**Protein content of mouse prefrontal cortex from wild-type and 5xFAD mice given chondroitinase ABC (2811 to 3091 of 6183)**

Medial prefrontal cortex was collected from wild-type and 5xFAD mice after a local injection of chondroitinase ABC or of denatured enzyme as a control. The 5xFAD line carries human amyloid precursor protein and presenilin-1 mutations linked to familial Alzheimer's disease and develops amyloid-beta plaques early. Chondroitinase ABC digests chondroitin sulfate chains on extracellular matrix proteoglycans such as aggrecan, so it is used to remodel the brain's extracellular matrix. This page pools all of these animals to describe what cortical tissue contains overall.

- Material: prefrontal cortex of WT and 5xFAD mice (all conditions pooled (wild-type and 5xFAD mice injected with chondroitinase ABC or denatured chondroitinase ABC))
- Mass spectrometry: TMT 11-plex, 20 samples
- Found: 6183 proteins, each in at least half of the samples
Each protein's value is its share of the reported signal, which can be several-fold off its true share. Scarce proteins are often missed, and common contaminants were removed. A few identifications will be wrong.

2811. Rab27b, Small monomeric GTPase [Q4VA90]  85 ppm
2812. Slc9a1, Sodium/hydrogen exchanger [Q80X31]  84 ppm
2813. Chgb, Uncharacterized protein [Q8BP91]  84 ppm
2814. Pon2, Serum paraoxonase/arylesterase 2 [Q62086]  84 ppm
2815. C1ql3, Adiponectin j [A0A3B0IT58]  84 ppm
2816. Nup210, Nuclear pore membrane glycoprotein 210 [Q9QY81]  84 ppm
2817. Scn8a, Sodium channel protein type 8 subunit alpha [Q9WTU3]  84 ppm
2818. Traf3, TNF receptor-associated factor [Q3UHM2]  84 ppm
2819. Akt2, Non-specific serine/threonine protein kinase [Q3TY95]  84 ppm
2820. Rgs17, RGS domain-containing protein [Q8C5F3]  84 ppm
2821. Ophn1, Uncharacterized protein [Q8C4C7]  84 ppm
2822. Slc7a11, Uncharacterized protein [Q3TN05]  84 ppm
2823. Cald1, Caldesmon 1 [Q8VCQ8]  84 ppm
2824. Trrap, Transformation/transcription domain-associated protein [E9PZA7]  84 ppm
2825. Cacnb1, Calcium channel voltage-dependent subunit beta 1 [I2FKE4]  84 ppm
2826. Ctif, CBP80/20-dependent translation initiation factor [Q6PEE2]  84 ppm
2827. Col1a1, Collagen alpha-1(I) chain [P11087]  84 ppm
2828. Cetn2, Centrin-2 [Q9R1K9]  84 ppm
2829. Pdcd5, Programmed cell death 5 [Q564F6]  84 ppm
2830. Osbpl2, Oxysterol-binding protein [Q3TDA1]  83 ppm
2831. Hpcal1, Hippocalcin-like protein 1 [P62748]  83 ppm
2832. Prps2, Ribose-phosphate pyrophosphokinase 2 [Q9CS42]  83 ppm
2833. Glrx, Glutaredoxin-1 [Q9QUH0]  83 ppm
2834. Abhd4, (Lyso)-N-acylphosphatidylethanolamine lipase [Q8C0M2]  83 ppm
2835. Arpc3, Actin-related protein 2/3 complex subunit 3 [Q9JM76]  83 ppm
2836. Cc2d1a, Coiled-coil and C2 domain-containing protein 1A [Q8K1A6]  83 ppm
2837. Decr1, 2,4-dienoyl-CoA reductase [(3E)-enoyl-CoA-producing], mitochondrial [Q9CQ62]  83 ppm
2838. Abcb9, ABC-type oligopeptide transporter ABCB9 [Q9JJ59]  83 ppm
2839. Serpina3n, Serine protease inhibitor A3N [G3X8T9]  83 ppm
2840. Atxn2, Ataxin-2 [O70305]  83 ppm
2841. Ggt7, Glutathione hydrolase 7 [Q99JP7]  83 ppm
2842. Tbrg4, FAST kinase domain-containing protein 4 [Q91YM4]  83 ppm
2843. Arf4, ADP-ribosylation factor 4 [P61750]  83 ppm
2844. Fmr1, Synaptic functional regulator FMR1 [Q6AXB7]  83 ppm
2845. Gpr37l1, G-protein coupled receptor 37-like 1 [Q99JG2]  83 ppm
2846. Snap23, Synaptosomal-associated protein 23 [O09044]  83 ppm
2847. Gapd, Glyceraldehyde-3-phosphate-dehydrogenase [Q6IWE3]  83 ppm
2848. Mrps9, Small ribosomal subunit protein uS9m [Q9D7N3]  83 ppm
2849. Tmed7, Transmembrane p24-trafficking protein 7 [D3YZZ5]  83 ppm
2850. Hapln4, Hyaluronan and proteoglycan link protein 4 [Q80WM4]  83 ppm
2851. Smyd5, Protein-lysine N-trimethyltransferase SMYD5 [Q3TYX3]  83 ppm
2852. Khdrbs3, KH domain-containing, RNA-binding, signal transduction-associated protein 3 [Q9R226]  82 ppm
2853. Usp46, Ubiquitin carboxyl-terminal hydrolase 46 [P62069]  82 ppm
2854. Tbc1d9b, TBC1 domain family member 9B [Q5SVR0]  82 ppm
2855. Igsf21, Immunoglobulin superfamily member 21 [Q7TNR6]  82 ppm
2856. Hebp1, Heme-binding protein 1 [A0A140T8J4]  82 ppm
2857. Maea, E3 ubiquitin-protein transferase MAEA [Q4VC33]  82 ppm
2858. Arl6ip1, Uncharacterized protein [Q3TQE3]  82 ppm
2859. Nup98, Nuclear pore complex protein Nup98-Nup96 [Q6PFD9]  82 ppm
2860. Arpc1b, Actin-related protein 2/3 complex subunit [Q3U094]  82 ppm
2861. Mrpl39, Large ribosomal subunit protein mL39 [Q9JKF7]  82 ppm
2862. Chmp7, Charged multivesicular body protein 7 [Q8R1T1]  82 ppm
2863. Clpb, Uncharacterized protein [Q3URM1]  82 ppm
2864. Septin7, Septin [E9Q1G8]  82 ppm
2865. Fn3k, Fructosamine-3-kinase [Q9ER35]  82 ppm
2866. Lrrtm4, Leucine-rich repeat transmembrane neuronal protein 4 [Q80XG9]  82 ppm
2867. Nrbp1, Nuclear receptor-binding protein [D3YUV1]  82 ppm
2868. Nsun2, NOL1/NOP2/Sun domain family member 2 [A0A1S6GWH4]  82 ppm
2869. Hist1h3i, Histone H3 [A1L0V4]  82 ppm
2870. Ppp1ca, Serine/threonine-protein phosphatase PP1-alpha catalytic subunit [Q3U8W0]  82 ppm
2871. Ap3m1, AP-3 complex subunit mu-1 [Q9JKC8]  82 ppm
2872. Kpna6, Importin subunit alpha [Q4FJZ2]  82 ppm
2873. Skic2, Superkiller complex protein 2 [Q6NZR5]  82 ppm
2874. Lyst, Lysosomal-trafficking regulator [G5E8Q0]  82 ppm
2875. Megf9, Multiple EGF-like-domains 9 [Q0VGR4]  82 ppm
2876. Rasa2, Ras GTPase-activating protein 2 [P58069]  82 ppm
2877. Adam11, Uncharacterized protein [Q3TZE2]  82 ppm
2878. Fam136a, Protein FAM136A [Q9CR98]  82 ppm
2879. Rab33a, Ras-related protein Rab-33A [P97950]  82 ppm
2880. Lgi2, LGI2B brain-derived splice form [Q50DZ7]  82 ppm
2881. Mmab, Corrinoid adenosyltransferase MMAB [Q9D273]  82 ppm
2882. Gatb, Glutamyl-tRNA(Gln) amidotransferase subunit B, mitochondrial [Q99JT1]  82 ppm
2883. Wdr82, WD repeat domain containing 82 [B2RXQ8]  81 ppm
2884. Chchd6, MICOS complex subunit Mic25 [Q91VN4]  81 ppm
2885. Mast1, Microtubule-associated serine/threonine-protein kinase 1 [Q9R1L5]  81 ppm
2886. Akap7, AKAP7_RIRII_bdg domain-containing protein [Q8BVR3]  81 ppm
2887. Cpt1c, Palmitoyl thioesterase CPT1C [Q8BGD5]  81 ppm
2888. Oxsm, 3-oxoacyl-[acyl-carrier-protein] synthase, mitochondrial [Q148P2]  81 ppm
2889. Ankib1, RBR-type E3 ubiquitin transferase [B2RX15]  81 ppm
2890. Sars2, Serine--tRNA ligase, mitochondrial [Q9JJL8]  81 ppm
2891. Ubr3, E3 ubiquitin-protein ligase UBR3 [Q5U430]  81 ppm
2892. Tmem33, Transmembrane protein 33 [A0A0R4J1Z3]  81 ppm
2893. Rabgap1l, Rab GTPase-activating protein 1-like [A6H6A9]  81 ppm
2894. Hmgb3, High mobility group protein B3 [A2AP78]  81 ppm
2895. Tubal3, Tubulin alpha chain-like 3 [Q3UX10]  81 ppm
2896. Dyrk1a, Dual-specificity kinase [F6U6X3]  81 ppm
2897. Atox1, Copper transport protein ATOX1 [O08997]  81 ppm
2898. Pcsk1n, ProSAAS [Q9QXV0]  81 ppm
2899. Fhip1b, FHF complex subunit HOOK-interacting protein 1B [Q3U2I3]  81 ppm
2900. Vps29, Vacuolar protein sorting-associated protein 29 [Q9QZ88]  81 ppm
2901. Fam91a1, Skeletal muscle cells re-entry induced [B6YY24]  81 ppm
2902. Rbsn, Rabenosyn-5 [Q80Y56]  81 ppm
2903. Mydgf, Myeloid-derived growth factor [Q9CPT4]  80 ppm
2904. Ccdc6, Coiled-coil domain-containing protein 6 [D3YZP9]  80 ppm
2905. S100a13, Protein S100-A13 [P97352]  80 ppm
2906. Cpsf7, Cleavage and polyadenylation specificity factor subunit 7 [Q8BTV2]  80 ppm
2907. Nt5m, 5'(3')-deoxyribonucleotidase, mitochondrial [Q8VCE6]  80 ppm
2908. Lrrc8b, Volume-regulated anion channel subunit LRRC8B [Q5DU41]  80 ppm
2909. Cyth3, Uncharacterized protein [Q8CBE4]  80 ppm
2910. Btf3l4, Transcription factor BTF3 [A2A7Z4]  80 ppm
2911. Sart1, U4/U6.U5 tri-snRNP-associated protein 1 [Q9Z315]  80 ppm
2912. Washc1, WASH complex subunit 1 [Q8VDD8]  80 ppm
2913. Clcn3, Chloride channel protein [Q8K4W7]  80 ppm
2914. Hcls1, Hematopoietic lineage cell-specific protein [P49710]  80 ppm
2915. Nyap2, Neuronal tyrosine-phosphorylated phosphoinositide-3-kinase adapter 2 [A0A0R4J0T9]  80 ppm
2916. Taok2, Serine/threonine-protein kinase TAO2 [Q6ZQ29]  80 ppm
2917. Adcy5, Adenylate cyclase type 5 [P84309]  80 ppm
2918. Slc30a9, Proton-coupled zinc antiporter SLC30A9, mitochondrial [Q5IRJ6]  80 ppm
2919. Inpp5f, Phosphatidylinositide phosphatase SAC2 [Q8CDA1]  80 ppm
2920. Sepsecs, O-phosphoseryl-tRNA(Sec) selenium transferase [Q6P6M7]  80 ppm
2921. M6pr, MRH domain-containing protein [Q3UF03]  80 ppm
2922. Rplp1, Ribosomal protein, large, P1 [Q58E35]  80 ppm
2923. Prkaa1, Acetyl-CoA carboxylase kinase [Q3TUQ7]  80 ppm
2924. Letmd1, LETM1 domain-containing protein 1 [Q924L1]  80 ppm
2925. Asphd2, Aspartate beta-hydroxylase domain-containing protein 2 [Q80VP9]  80 ppm
2926. Sh2d5, SH2 domain-containing protein 5 [Q8JZW5]  80 ppm
2927. Zranb2, Zinc finger Ran-binding domain-containing protein 2 [D3Z4U0]  80 ppm
2928. Prmt7, Protein arginine N-methyltransferase 7 [Q922X9]  80 ppm
2929. Os9, Os9 protein [Q922S5]  80 ppm
2930. Cryab, Alpha(B)-crystallin [Q52L78]  79 ppm
2931. Sar1b, Small COPII coat GTPase SAR1B [Q9CQC9]  79 ppm
2932. Hdhd3, Haloacid dehalogenase-like hydrolase domain-containing protein 3 [Q9CYW4]  79 ppm
2933. Ksr2, Kinase suppressor of Ras 2 [Q3UVC0]  79 ppm
2934. Cmbl, Carboxymethylenebutenolidase homolog [Q8R1G2]  79 ppm
2935. Gmppb, Mannose-1-phosphate guanylyltransferase catalytic subunit beta [Q8BTZ7]  79 ppm
2936. Sec16a, Protein transport protein Sec16A [E9QAT4]  79 ppm
2937. Gnai3, Guanine nucleotide-binding protein G(i) subunit alpha-3 [Q9DC51]  79 ppm
2938. Vipas39, Spermatogenesis-defective protein 39 homolog [Q3UM95]  79 ppm
2939. Mt3, Metallothionein-3 [P28184]  79 ppm
2940. Psd3, PH and SEC7 domain-containing protein 3 [F6Z9E6]  79 ppm
2941. Lims1, LIM and senescent cell antigen-like-containing domain protein [E9QP62]  79 ppm
2942. Arfgap3, ADP-ribosylation factor GTPase-activating protein 3 [A0A0R4J0T8]  79 ppm
2943. Serpine2, Serpine2 protein [Q4FJU1]  79 ppm
2944. Mtmr2, Phosphatidylinositol-3,5-bisphosphate 3-phosphatase [Q6P572]  79 ppm
2945. Ccar1, Cell division cycle and apoptosis regulator protein 1 [Q8CH18]  79 ppm
2946. Map1lc3a, Microtubule-associated protein 1 light chain 3 alpha [Q91VR7]  79 ppm
2947. Wdr45b, WD repeat domain phosphoinositide-interacting protein 3 [Q9CR39]  79 ppm
2948. Emc8, ER membrane protein complex subunit 8 [O70378]  79 ppm
2949. Rab31, RAB31, member RAS oncogene family [Q3TXV4]  79 ppm
2950. Vti1b, Vesicle transport through interaction with t-SNAREs 1B homolog [Q91XH6]  79 ppm
2951. Pnpla6, Patatin-like phospholipase domain-containing protein 6 [Q3TRM4]  79 ppm
2952. Elmod1, ELMO domain-containing protein 1 [Q3V1U8]  79 ppm
2953. Khdrbs1, KH domain-containing, RNA-binding, signal transduction-associated protein 1 [Q60749]  78 ppm
2954. Tuba8, Tubulin alpha-8 chain [Q9JJZ2]  78 ppm
2955. Aamdc, Mth938 domain-containing protein [Q8R0P4]  78 ppm
2956. Tpd52l2, Tumor protein D54 [A2AUD5]  78 ppm
2957. Thsd7a, Thrombospondin type-1 domain-containing protein 7A [E9QNR5]  78 ppm
2958. Rcn1, Reticulocalbin-1 [Q05186]  78 ppm
2959. Mtrex, Uncharacterized protein [Q8BTX6]  78 ppm
2960. Osbp2, Oxysterol-binding protein 2 [Q5QNQ6]  78 ppm
2961. Sqstm1, Sequestosome-1 [Q64337]  78 ppm
2962. Oxsr1, Serine/threonine-protein kinase OSR1 [Q6P9R2]  78 ppm
2963. Mtx3, Metaxin [D3YTP3]  78 ppm
2964. Ppp1r2, Protein phosphatase inhibitor 2 [Q9DCL8]  78 ppm
2965. Hbb-bs, Beta-globin [A8DUK4]  78 ppm
2966. Tinagl1, Lcn7 protein [Q4FJX7]  78 ppm
2967. Rtca, RNA 3'-terminal phosphate cyclase [Q3TIJ4]  78 ppm
2968. Tpm4, Tropomyosin alpha-4 chain [Q6IRU2]  78 ppm
2969. Podxl, Podocalyxin [Q8VIQ4]  78 ppm
2970. Ube2h, Ubiquitin-conjugating enzyme E2 H [E9Q3U1]  78 ppm
2971. Mrpl41, Large ribosomal subunit protein mL41 [Q9CQN7]  78 ppm
2972. Btbd8, BTB/POZ domain-containing protein 8 [D3YUB6]  78 ppm
2973. Sec63, Sec63 protein [Q8K2U5]  78 ppm
2974. Gfpt1, Glutamine--fructose-6-phosphate aminotransferase [isomerizing] 1 [P47856]  77 ppm
2975. Arc, Activity-regulated cytoskeleton-associated protein [Q9WV31]  77 ppm
2976. Pfkfb2, 6-phosphofructo-2-kinase [A0A087WRG0]  77 ppm
2977. Snx3, PX domain-containing protein [Q9CSC2]  77 ppm
2978. Hint2, Histidine triad nucleotide binding protein 2 [Q5M9J2]  77 ppm
2979. Vps41, Vacuolar protein sorting-associated protein 41 homolog [Q5KU39]  77 ppm
2980. Gpcpd1, Glycerophosphocholine phosphodiesterase GPCPD1 [Q8C0L9]  77 ppm
2981. Snx7, Sorting nexin-7 [F8WI30]  77 ppm
2982. Rims3, Regulating synaptic membrane exocytosis protein 3 [Q80U57]  77 ppm
2983. Ndufaf7, Protein arginine methyltransferase NDUFAF7, mitochondrial [Q9CWG8]  77 ppm
2984. Pi4k2a, Phosphatidylinositol 4-kinase type 2-alpha [Q2TBE6]  77 ppm
2985. Jup, Junction plakoglobin [Q02257]  77 ppm
2986. Rmnd1, Required for meiotic nuclear division protein 1 homolog [Q8CI78]  77 ppm
2987. Gfod1, Glucose-fructose oxidoreductase domain-containing protein 1 [Q3UHD2]  77 ppm
2988. Macrod2, ADP-ribose glycohydrolase MACROD2 [Q3UYG8]  77 ppm
2989. Hist2h3b, Histone H3 [B9EI85]  77 ppm
2990. Carm1, Histone-arginine methyltransferase CARM1 [Q9WVG6]  77 ppm
2991. Spred1, Sprouty-related, EVH1 domain-containing protein 1 [Q924S8]  77 ppm
2992. Gatad2b, Transcriptional repressor p66-beta [Q8VHR5]  77 ppm
2993. Mob1b, MOB kinase activator 1B [Q8BPB0]  77 ppm
2994. Ccz1, Vacuolar fusion protein CCZ1 homolog [Q8C1Y8]  77 ppm
2995. Tceal5, Transcription elongation factor A protein-like 5 [Q8CCT4]  77 ppm
2996. Kcnq5, Potassium voltage-gated channel subfamily KQT member 5 [G3UYP4]  77 ppm
2997. Erlin1, Erlin-1 [Q91X78]  76 ppm
2998. Nup214, Nuclear pore complex protein Nup214 [Q80U93]  76 ppm
2999. DXS254E, Ubiquitin-like protein 4A [Q91V47]  76 ppm
3000. AU040320, Expressed sequence AU040320 [Z4YK56]  76 ppm
3001. Akap9, A-kinase anchor protein 9 [Q70FJ1]  76 ppm
3002. Cldn11, Claudin-11 [Q60771]  76 ppm
3003. Kpna4, IBB domain-containing protein [Q3UGH8]  76 ppm
3004. Atrn, Attractin [B9EIU3]  76 ppm
3005. Arhgap25, Rho GTPase-activating protein 25 [Q8BYW1]  76 ppm
3006. Cyb5b, Cytochrome b5 heme-binding domain-containing protein [Q3TH64]  76 ppm
3007. Jph3, Junctophilin-3 [Q9ET77]  76 ppm
3008. Supt6h, Transcription elongation factor SPT6 [Q62383]  76 ppm
3009. Apool, MICOS complex subunit Mic27 [Q78IK4]  76 ppm
3010. Snx9, PX domain-containing protein [Q9CZK0]  76 ppm
3011. Wdr91, WD repeat-containing protein 91 [S4R1X1]  76 ppm
3012. Rap2c, Ras-related protein Rap-2c [Q8BU31]  76 ppm
3013. Nsdhl, NAD(P)-dependent steroid dehydrogenase-like protein [U3M993]  76 ppm
3014. Csk, Tyrosine-protein kinase CSK [P41241]  76 ppm
3015. Slc30a1, Proton-coupled zinc antiporter SLC30A1 [Q60738]  76 ppm
3016. Get4, Golgi to ER traffic protein 4 homolog [Q9D1H7]  76 ppm
3017. Ttc27, Tetratricopeptide repeat protein 27 [Q8CD92]  76 ppm
3018. Fdps, Uncharacterized protein [Q3US29]  76 ppm
3019. Hspa13, Heat shock 70 kDa protein 13 [Q8BM72]  75 ppm
3020. Mug1, Murinoglobulin-1 [P28665]  75 ppm
3021. Ddx3y, ATP-dependent RNA helicase DDX3Y [Q62095]  75 ppm
3022. Ppp1r13b, Apoptosis-stimulating of p53 protein 1 [Q62415]  75 ppm
3023. Ttyh3, Protein tweety homolog 3 [Q6P5F7]  75 ppm
3024. Robo2, ROBO2 isoform b [Q19AB2]  75 ppm
3025. Wdr54, WD repeat-containing protein 54 [Q9R0D8]  75 ppm
3026. Cbx3, Cbx3 protein [Q9DCC5]  75 ppm
3027. Cobl, Protein cordon-bleu [G3UWY3]  75 ppm
3028. Elavl3, ELAV-like protein 3 [Q60900]  75 ppm
3029. Irgm1, Immunity-related GTPase family M protein 1 [Q60766]  75 ppm
3030. Agfg2, Arf-GAP domain and FG repeat-containing protein 2 [Q3TBU7]  75 ppm
3031. F3, Tissue factor [P20352]  75 ppm
3032. Dpp8, Dipeptidyl peptidase 8 [Q80YA7]  75 ppm
3033. Tubb2b, Tubulin beta-2B chain [Q9CWF2]  75 ppm
3034. Rras, Ras-related protein R-Ras [P10833]  75 ppm
3035. Gns, Sulfatase domain-containing protein [Q3UBB0]  75 ppm
3036. Ttc19, Tetratricopeptide repeat protein 19, mitochondrial [Q8CC21]  75 ppm
3037. Abl2, Tyrosine-protein kinase [B2RQ57]  75 ppm
3038. Gmpr, GMP reductase 1 [Q9DCZ1]  75 ppm
3039. Syt11, Uncharacterized protein [Q3TPW8]  75 ppm
3040. Mtfr1l, Mitochondrial fission regulator 1-like [Q9CWE0]  75 ppm
3041. Mtif2, Translation initiation factor IF-2, mitochondrial [Q91YJ5]  75 ppm
3042. Fryl, FRY-like transcription coactivator [F8VQ05]  75 ppm
3043. Tesc, Tescalcin variant 1 [D0EM45]  75 ppm
3044. Gyg, Glycogenin [K3W4S6]  75 ppm
3045. Sardh, Uncharacterized protein [Q3TQD9]  75 ppm
3046. Ttll12, Tubulin--tyrosine ligase-like protein 12 [Q3UDE2]  75 ppm
3047. Ciapin1, Anamorsin [Q8WTY4]  75 ppm
3048. Slc24a2, Sodium/potassium/calcium exchanger 2 [Q8BUN9]  75 ppm
3049. Marchf5, Membrane-associated ring finger (C3HC4) 5 [A2RTC8]  75 ppm
3050. Elp3, Elongator complex protein 3 [A0A286YDB8]  75 ppm
3051. Mesd, LRP chaperone MESD [Q9ERE7]  75 ppm
3052. Gabrb1, GABA(A) receptor beta-1 subunit [Q53WT3]  74 ppm
3053. Hexa, Beta-hexosaminidase [Q3THQ0]  74 ppm
3054. Capg, Macrophage-capping protein [Q3UJ44]  74 ppm
3055. rps14, Ribosomal protein S14 [O70569]  74 ppm
3056. Nrgn, Neurogranin [P60761]  74 ppm
3057. Ghitm, Growth hormone-inducible transmembrane protein [Q91VC9]  74 ppm
3058. Alad, Delta-aminolevulinic acid dehydratase [Q9DD05]  74 ppm
3059. Mrpl46, Large ribosomal subunit protein mL46 [Q9EQI8]  74 ppm
3060. Aspscr1, Tether containing UBX domain for GLUT4 [Q8VBT9]  74 ppm
3061. Myl6b, Myosin light chain 6B [Q8CI43]  74 ppm
3062. U2surp, U2 snRNP-associated SURP motif-containing protein [Q6NV83]  74 ppm
3063. Gm2a, Ganglioside GM2 activator [Q60648]  74 ppm
3064. Poldip3, Polymerase delta-interacting protein 3 [Q8BG81]  74 ppm
3065. Dennd10, DENN domain-containing protein 10 [Q9D8N2]  74 ppm
3066. Arsb, Arylsulfatase B [A0A0R4J138]  74 ppm
3067. Fam3c, Protein FAM3C [G5E911]  74 ppm
3068. Prpf6, Pre-mRNA-processing factor 6 [Q91YR7]  74 ppm
3069. Pex5, Peroxisomal targeting signal 1 receptor [D3Z600]  74 ppm
3070. Crtc1, CREB-regulated transcription coactivator 1 [Q68ED7]  74 ppm
3071. Gabrg2, Uncharacterized protein [Q8C8H5]  74 ppm
3072. Pik3ca, Phosphatidylinositol 4,5-bisphosphate 3-kinase catalytic subunit alpha isoform [P42337]  74 ppm
3073. Ccdc136, Coiled-coil domain-containing protein 136 [D3Z165]  74 ppm
3074. Gfus, GDP-4-keto-6-deoxy-D-mannose-3,5-epimerase-4-reductase [Q5HZI6]  74 ppm
3075. Necap2, Adaptin ear-binding coat-associated protein 2 [Q9D1J1]  74 ppm
3076. Nufip2, FMR1-interacting protein NUFIP2 [Q5F2E7]  74 ppm
3077. Psph, Phosphoserine phosphatase [Q99LS3]  74 ppm
3078. Pde4a, 3',5'-cyclic-AMP phosphodiesterase 4A [O89084]  74 ppm
3079. C4b, C4a anaphylatoxin [B2RWX2]  73 ppm
3080. Cbr4, 3-oxoacyl-[acyl-carrier-protein] reductase [Q91VT4]  73 ppm
3081. Zdhhc5, Palmitoyltransferase ZDHHC5 [Q8VDZ4]  73 ppm
3082. Becn1, Beclin-1 [O88597]  73 ppm
3083. Prkg2, cGMP-dependent protein kinase [Q8C4R2]  73 ppm
3084. Cpt2, Carn_acyltransf domain-containing protein [Q3UDA8]  73 ppm
3085. Ulk3, Serine/threonine-protein kinase ULK3 [Q3U3Q1]  73 ppm
3086. Fam162a, Protein FAM162A [Q9D6U8]  73 ppm
3087. Nid1, Nidogen-1 [P10493]  73 ppm
3088. Apex1, DNA-(apurinic or apyrimidinic site) endonuclease [F6QA74]  73 ppm
3089. Ubfd1, Ubiquitin domain-containing protein UBFD1 [Q78JW9]  73 ppm
3090. Set, SET translocation [Q3T9S3]  73 ppm
3091. Sel1l, MKIAA4137 protein [Q5DTL8]  73 ppm